## Serum proteins in dogs with stage B1 myxomatous mitral valve disease compared with healthy dogs

Myxomatous mitral valve disease is the most common acquired heart disease of dogs: the mitral valve leaflets thicken and degenerate and gradually become leaky. In stage B1, dogs have a heart murmur but little or no enlargement of the heart and no signs of heart failure. Serum from untreated client-owned dogs in this stage was compared with serum from healthy dogs with normal echocardiograms, using isobaric-tag proteomics against a pooled reference.

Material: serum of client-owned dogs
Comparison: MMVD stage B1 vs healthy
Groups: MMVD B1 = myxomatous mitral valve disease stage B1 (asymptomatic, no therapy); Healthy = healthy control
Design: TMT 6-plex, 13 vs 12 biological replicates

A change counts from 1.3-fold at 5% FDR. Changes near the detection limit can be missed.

Of 106 proteins compared, 3 were higher and none lower in “MMVD B1” than in “Healthy”.

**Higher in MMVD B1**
{"Gene": "LOC479668", "Description": "Peptidase S1 domain-containing protein", "Fold change": "1.5×", "Same direction in": "13/13", "q": 0.001}
{"Gene": "FCN2", "Description": "Fibrinogen C-terminal domain-containing protein", "Fold change": "1.5×", "Same direction in": "10/12", "q": 0.02}
{"Gene": "CCL14", "Description": "C-C motif chemokine", "Fold change": "1.3×", "Same direction in": "12/12", "q": 0.005}

The proteins higher in early-stage dogs include ficolin-2, which activates the lectin pathway of complement, and the chemokine CCL14, both tied to innate immunity. The differences are modest, about 1.5-fold at most. The dogs were client-owned animals of mixed breeds, ages and sizes.